## Os04g0611200, OSJNBa0085I10.16 protein, Oryza sativa

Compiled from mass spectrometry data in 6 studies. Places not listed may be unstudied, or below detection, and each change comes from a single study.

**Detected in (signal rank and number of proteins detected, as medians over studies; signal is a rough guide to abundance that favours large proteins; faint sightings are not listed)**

• shoot (Oryza sativa with Rhizoctonia solani): rank 880 of 4300 (1 study)
• shoot: rank 920 of 4300 (1 study)
• seedling: rank 1800 of 4200 (1 study)
• leaf: rank 3600 of 7700 (4 studies, 1400 to 6500)
• seed: rank 4200 of 6000 (1 study)